Title: Polar metabolites of microdissected airways from saline-treated, filtered-air female BALB/c mice (HILIC positive mode)

These are control female BALB/c mice that received intranasal saline instead of house dust mite allergen and breathed filtered air rather than ozone. The airway tree from three right lung lobes was dissected free of the surrounding parenchyma. Its polar metabolites were measured by hydrophilic interaction LC-MS in positive ion mode.

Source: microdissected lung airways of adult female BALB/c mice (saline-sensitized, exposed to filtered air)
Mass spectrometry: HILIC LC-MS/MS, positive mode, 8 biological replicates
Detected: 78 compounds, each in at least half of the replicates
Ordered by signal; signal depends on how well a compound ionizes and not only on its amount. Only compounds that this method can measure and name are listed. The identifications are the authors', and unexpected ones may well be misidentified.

Rank,Metabolite,Seen in
1,Choline,8/8
2,Hypoxanthine,8/8
3,Nicotinamide,8/8
4,Creatine,8/8
5,Acetylcarnitine,8/8
6,Glutamic acid,8/8
7,Glycerophosphocholine,8/8
8,LPC 16:0,8/8
9,Pantothenic acid,8/8
10,Inosine,8/8
11,LPC 18:0,8/8
12,Arginine,8/8
13,Propionylcarnitine,8/8
14,5'-Methylthioadenosine,8/8
15,Glutamine,8/8
16,Ethanolamine,8/8
17,Betaine aldehyde,8/8
18,Histamine,8/8
19,SM 34:1;O2,8/8
20,beta-Alanine,8/8
21,TMAO,8/8
22,Glycine,8/8
23,Adenine,8/8
24,Serotonin,8/8
25,N-Methylserine,8/8
26,Threonine,8/8
27,Homocysteine,8/8
28,Adenosine,8/8
29,PS 18:0_20:4,8/8
30,PS 18:0_18:1,8/8
31,Methionine,8/8
32,Citrulline,8/8
33,PS 18:0_22:6,8/8
34,PC 16:0_18:2,8/8
35,Sucrose,8/8
36,PC 18:1_14:0,8/8
37,Guanosine,8/8
38,Dimethylarginine,8/8
39,PC 16:0_18:1,8/8
40,Ergothioneine,8/8
41,6-Keto-prostaglandin F1alpha,8/8
42,LPE 16:0,8/8
43,LPE 18:0,8/8
44,SM 18:1;O2/18:0,8/8
45,PS 18:0_18:2,8/8
46,PC 18:1_18:1,8/8
47,Cytidine,8/8
48,Deoxycytidine,8/8
49,N8-Acetylspermidine,8/8
50,Galacto-N-biose,8/8
51,Glu-Gln,8/8
52,S-Adenosylhomocysteine,8/8
53,S-Lactoylglutathione,8/8
54,gamma-Glutamylglutamic acid,8/8
55,Methionine sulfoxide,8/8
56,LPC O-16:0,8/8
57,6-Methylnicotinic acid,8/8
58,LPC O-16:1,8/8
59,N-Acetylglucosamine,8/8
60,Nicotinamide riboside,8/8
61,PC 16:0_22:6,8/8
62,Glucose 6-phosphate,8/8
63,1-Methyladenosine,8/8
64,3-Aminotyrosine,7/8
65,"Cytidine 2',3'-cyclic phosphate",8/8
66,LPE 18:1,8/8
67,Ser-Ser,8/8
68,Glucose 1-phosphate,8/8
69,UDP-N-acetylgalactosamine,8/8
70,His-Leu,8/8
71,UMP,8/8
72,LPC O-18:1,8/8
73,N-Acetyllactosamine,7/8
74,Galactosamine 1-phosphate,8/8
75,Pro-Hyp,7/8
76,IMP,6/8
77,Uridine,7/8
78,Glu-Ser,7/8

Choline, hypoxanthine, nicotinamide and creatine give the strongest signals, followed by acetylcarnitine, glutamate and glycerophosphocholine. Hypoxanthine and inosine can build up from ATP breakdown during tissue handling. Several low-level features carry tentative library names that are unlikely to be genuine.